== Glutathione S-transferase YfcF (yfcF) in Escherichia coli ==

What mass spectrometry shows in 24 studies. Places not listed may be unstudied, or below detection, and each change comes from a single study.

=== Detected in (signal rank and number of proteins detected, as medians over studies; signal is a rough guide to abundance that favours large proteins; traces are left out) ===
- biofilm | no. 640 of 2100 (2 studies, 480 to 810)
- cultured cells (Escherichia coli with Escherichia phage hildybeyeler) | no. 760 of 2400 (1 study)
- cultured cells | no. 1000 of 2000 (20 studies, middle half 970 to 1300)

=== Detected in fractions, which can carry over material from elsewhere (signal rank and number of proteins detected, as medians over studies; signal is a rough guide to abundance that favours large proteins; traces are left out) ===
- cultured cells, insoluble fraction | no. 370 of 2200 (1 study)
- cultured cells, soluble fraction | no. 430 of 2100 (1 study)

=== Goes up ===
- norvaline added vs no addition, editing-deficient IleRS, in Escherichia coli K-12 cells: 1.5× (n=4)
- aerobic vs anaerobic growth, wild type, in Escherichia coli K-12 MG1655 cells grown in MOPS glucose minimal medium: 1.8× (n=3)
- early stationary phase vs exponential phase, in Escherichia coli K-12 DH5α cells grown in M9LB medium: 1.4× (n=3)

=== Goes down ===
- editing-deficient IleRS vs wild-type IleRS, both with clpB deletion and norvaline added, in Escherichia coli K-12 cells: 1.5× (n=4)
- hfq deletion vs wild type, in Escherichia coli K-12 MG1655 cells grown in Gutnick minimal medium and nitrogen-starved for 24 h: 2.2× (n=3)
- 5x rnpA49 amplification vs rnpA49 parent, both at 40 C, in Escherichia coli K-12 MG1655 cultures: 1.6× (n=2)
- glucose plus casamino acids vs glucose only, wild type, in Escherichia coli BW25113 cells grown in M9 minimal medium: 3.5× (n=3)
- glucose plus casamino acids vs glucose only, argR deletion, in Escherichia coli BW25113 cells grown in M9 minimal medium: 3.7× (n=3)
- glucose plus casamino acids vs glucose only, strain LY177, in Escherichia coli cells grown in M9 minimal medium: 4.3× (n=3)

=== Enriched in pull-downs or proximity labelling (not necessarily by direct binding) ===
- Resc4 pull-down vs column without bait, in soluble lysate of Escherichia coli on Ni-NTA columns: quantified only in Resc4 bait (n=2)